# CDS1 (Phosphatidate cytidylyltransferase 1) in Homo sapiens

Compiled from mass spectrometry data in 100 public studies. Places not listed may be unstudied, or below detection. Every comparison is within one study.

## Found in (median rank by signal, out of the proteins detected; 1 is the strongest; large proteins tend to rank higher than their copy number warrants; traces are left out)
jejunal enterocytes — rank 1200 of 6200 (1 study)
nasal epithelium ALI culture — rank 1300 of 4300 (1 study)
nasal epithelium ALI culture (Homo sapiens with Severe acute respiratory syndrome coronavirus 2) — rank 1300 of 4300 (1 study)
air-liquid interface bronchial epithelial cultures (Homo sapiens with Rhinovirus C) — rank 920 of 1900 (1 study)
jejunal mucosa — rank 2000 of 6400 (1 study)
organotypic epidermis — rank 2300 of 6700 (1 study)
N/TERT-1 keratinocytes — rank 2500 of 6900 (1 study)
intestinal organoid monolayers (Homo sapiens with microbial community) — rank 2600 of 6300 (1 study)
jejunal enteroids — rank 2800 of 6700 (1 study)
KM12C cells — rank 3100 of 6800 (1 study)
SU.86.86 cells — rank 3500 of 7900 (1 study)
H441 cells — rank 2900 of 5200 (2 studies, 1800 to 4100)
KM12SM cells — rank 3400 of 6700 (1 study)
2-cell embryo — rank 3300 of 6100 (1 study)
OE33 cells — rank 3100 of 5500 (1 study)
Caco-2 cells — rank 3000 of 5200 (1 study)
esophagus — rank 3300 of 6000 (1 study)
Capan-2 cells — rank 3000 of 4900 (1 study)
skin organoid epidermis — rank 3700 of 7100 (1 study)
anterior lens capsule — rank 3300 of 5500 (1 study)
intestinal epithelial cell monolayers — rank 3300 of 5500 (1 study)
colon organoids — rank 4100 of 7400 (1 study)
enteroids — rank 3800 of 6300 (1 study)
placenta barrier model — rank 4000 of 7000 (1 study)
D283 Med cells — rank 4700 of 9600 (1 study)
dentate gyrus — rank 3400 of 4900 (1 study)
LNCaP AI cells — rank 4000 of 6700 (1 study)
skin tumor — rank 4000 of 6500 (1 study)
testis — rank 3700 of 5700 (1 study)
cerebral cortex — rank 3900 of 6100 (2 studies, 3800 to 4000)
LNCaP cells — rank 4000 of 6400 (2 studies, 3900 to 4100)
HPAC cells — rank 3900 of 6100 (1 study)
white matter — rank 4200 of 6900 (1 study)
MCF-7 cells — rank 4400 of 7500 (4 studies, 3900 to 5900)
Ishikawa cells — rank 4200 of 6800 (1 study)
MCF10A cells — rank 4300 of 7200 (3 studies, 3200 to 6000)
Calu-3 cells — rank 4400 of 7400 (2 studies, 4400 to 4500)
LS1034 cells — rank 4600 of 7900 (1 study)
HEK293T cells — rank 4800 of 8500 (2 studies, 4700 to 4800)
NCI-H292 cells — rank 4000 of 6000 (1 study)
HEK293 cells — rank 4500 of 7500 (3 studies, 3500 to 4800)
SNU-C5 cells (Homo sapiens with Escherichia coli) — rank 5100 of 9100 (1 study)
MCF7 and T47D cells — rank 4600 of 7400 (1 study)
SNU-C5 cells — rank 4800 of 8000 (1 study)
HT-29 cells — rank 5100 of 9100 (3 studies, 1700 to 6400)
BT-20 cells — rank 4800 of 8100 (1 study)
Calu-3 cells (Homo sapiens with Severe acute respiratory syndrome coronavirus 2) — rank 4600 of 7400 (3 studies, 4600 to 4900)
Huh7 cells — rank 4600 of 7200 (1 study)
prostate cancer organoids — rank 4700 of 7100 (1 study)
KYSE-270 cells — rank 5200 of 8300 (1 study)
pancreatic neuroendocrine neoplasm — rank 4800 of 7000 (1 study)
COR-L24 cells — rank 5300 of 8500 (1 study)
SW1463 cells — rank 5300 of 8600 (1 study)
induced pluripotent stem cells — rank 5100 of 7700 (2 studies, 5000 to 5200)
prostate cancer cells — rank 5300 of 8400 (2 studies, 4400 to 6200)
VCaP cells — rank 4900 of 7100 (1 study)
OV231 cells — rank 5000 of 7200 (1 study)
colorectal tumor — rank 6000 of 10000 (1 study)
T-REx-293 cells — rank 5700 of 8900 (1 study)
HCT116 cells — rank 5600 of 8300 (1 study)
lung — rank 6200 of 9800 (2 studies, 5200 to 7200)
MDA-MB-468 cells — rank 6800 of 11000 (1 study)
ovarian tumor — rank 6200 of 8900 (1 study)
iPSC-derived cardiomyocytes — rank 7300 of 11000 (1 study)

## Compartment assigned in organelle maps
endoplasmic reticulum — Flp-In 293 cells, HEK293 cells, iNeurons, CFBE41o- cells
endoplasmic reticulum, including peroxisome — HCC827 cells, NCI-H322 cells

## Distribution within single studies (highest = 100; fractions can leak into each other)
pleura cancer cell lines 100, upper aerodigestive tract cancer cell lines 82, breast cancer cell lines 66, urinary tract cancer cells 63, down to haematopoietic and lymphoid cancer cell lines 16
SK-BR-3 cells 100, HCC1954 cells 88, MCF7 cells 86, LCC2 cells 82, down to BT-549 cells 43
HCC1419 cells 100, HCC38 cells 72, BT-20 cells 57, MCF7 cells 51, down to MDA-MB-157 cells 24
SUM185PE cells 100, MDA-MB-468 cells 52, MDA-MB-453 cells 51, HCC1937 cells 38, down to MDA-MB-231 cells 22
SU.86.86 cells 100, KYSE-270 cells 38, COR-L24 cells 34, TT cells 6

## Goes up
surgically resected breast tissue from patients with triple-negative breast cancer | triple-negative breast tumor vs matched adjacent non-tumor tissue | 5× (n=9)
human HEK293 cells | FLAG-UPF3A overexpression vs wild type | quantified only in UPF3A overexpression (n=4)
human HEK293 Flp-In T-REx cells | ATP5MG-tFT expression vs no fusion protein | quantified only in ATP5MG-tFT (n=4)
human Huh7 hepatoma cells | MERS-CoV infection (24 h) vs mock | 1.5× (n=3)
human induced pluripotent stem cells differentiated into keratinocytes in culture | day 17 of differentiation vs day 0 | 8.3× (n=5)
human iPSC-derived (KOLF2.1J) neurons differentiated for 21 days | HSV-1 (MOI 1, 5 days) vs mock infection | 1.8× (n=3)
human Ff-I01 iPSCs differentiated into hepatocyte-like cells in 2D culture | day 21 of differentiation vs day 0 iPSCs | 4.5× (n=3)
human jejunal enteroids derived from adult stem cells | basal-out suspension culture vs Matrigel culture, both in differentiation medium for 6 days | 2.3× (n=4)
human jejunal enteroids derived from adult stem cells | apical-out suspension culture vs Matrigel culture, both in differentiation medium for 6 days | 3× (n=4)
human LNCaP cells grown in charcoal-stripped serum medium | 10 nM R1881 vs ethanol vehicle | 1.6× (n=3)
human LNCaP cells | compound T (48 h) vs DMSO | 1.5× (n=3)
human MCF7 breast cancer cells | long-term estrogen-deprived (LTED) vs parental, both serum-starved and unstimulated | 1.6× (n=3)
human MCF7 breast cancer cells | long-term estrogen deprivation vs parental regular medium | 1.8× (n=3)
human PANC-1 pancreatic cancer cells | RMC-7977 (168 h) vs DMSO | 2.6× (n=3)
human PaTu-8902 pancreatic cancer cells | 500 nM brequinar (7 days) vs DMSO | 1.5× (n=3)
human PaTu-8902 pancreatic cancer cells | 5 uM brequinar (7 days) vs DMSO | 1.8× (n=3)
human SW1222 colorectal cancer cells | acidic pH 6.4 vs pH 7.4, both in hypoxia | 1.7× (n=3)

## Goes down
human 22Rv1 prostate cancer cells vs human RWPE-1 benign prostate epithelial cells | 22Rv1 prostate cancer cells vs benign RWPE-1 cells, both in MEM | 1.6× (n=3)
human HEK293T cells | chronic heat stress 39 °C for 1 day vs 37 °C, wild type | 1.5× (n=3)
human iPSC-derived cells carrying doxycycline-inducible NGN2, cultured feeder-free | day 7 of neuronal induction vs undifferentiated iPSCs | 2.5× (n=3)
human iPSC-derived cells carrying doxycycline-inducible NGN2, cultured feeder-free | day 14 of neuronal induction vs undifferentiated iPSCs | 1.6× (n=3)
human induced pluripotent stem cells differentiated into keratinocytes in culture | passage 0 vs day 17 of differentiation | 2.5× (n=5)
early-stage non-small cell lung cancer tumours | squamous cell carcinoma vs adenocarcinoma | 1.3× (n=32)
early-stage non-small cell lung cancer tumours | large cell neuroendocrine carcinoma vs adenocarcinoma | 1.6× (n=10)
human PC3 prostate cancer cells vs human RWPE-1 benign prostate epithelial cells | PC3 prostate cancer cells vs benign RWPE-1 cells, both in MEM | 2.8× (n=3)
proteinase K-resistant amyloid-enriched pellet from human RT4 bladder cancer cells | formic acid vs water resuspension of the pellet | 3.1× (n=3)
human SKOV3-IP1 ovarian cancer cells | 500 nM decitabine vs untreated | quantified only in control (n=3)

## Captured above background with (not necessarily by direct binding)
neutravidin pull-downs of clicked probe-labeled proteins from human epithelial cancer cells | x-alk-IAA probe with UV vs DMSO vehicle | quantified only in x-alk-IAA UV (n=4)
neutravidin pull-downs of clicked probe-labeled proteins from human epithelial cancer cells | x-alk-IAA probe with UV vs without UV | quantified only in x-alk-IAA UV (n=4)
Strep-Tactin pull-downs from human HEK293 Jump-In cells expressing Strep-HA tagged bait | SLC6A8 wild-type pull-down vs GFP alone | quantified only in SLC6A8 WT (n=2)
streptavidin pull-downs from human HEK293 Flp-In cells expressing doxycycline-induced TurboID-NUDT5, grown with adenosine and biotin vs streptavidin pull-downs from human HEK293 Flp-In cells expressing doxycycline-induced TurboID-GFP, grown with adenosine and biotin | TurboID-NUDT5 vs TurboID-GFP | 2.1× (n=3)

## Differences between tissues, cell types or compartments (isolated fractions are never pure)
laser-microdissected epithelial cells from human fallopian tube lesions and high-grade serous carcinoma | FOXJ1-positive vs FOXJ1-negative epithelium | 1.8× higher (n=25)

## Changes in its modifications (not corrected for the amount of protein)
S37 phosphorylation (Q92903): human SW-480 colorectal adenocarcinoma cells | LB-100 (4 µM, 12 h) vs untreated | 1.5× lower (n=4)
S9 phosphorylation (Q92903): human PANC-1 pancreatic carcinoma cells | vvDD-IL2 vaccinia virus infection vs mock | 1.4× lower (n=4)
T41 phosphorylation (Q92903): orthotopic xenograft tumours of human HPAF-II pancreatic cancer cells in NSG mice | ETC-159 (56 h) vs vehicle | 2.5× higher (n=5)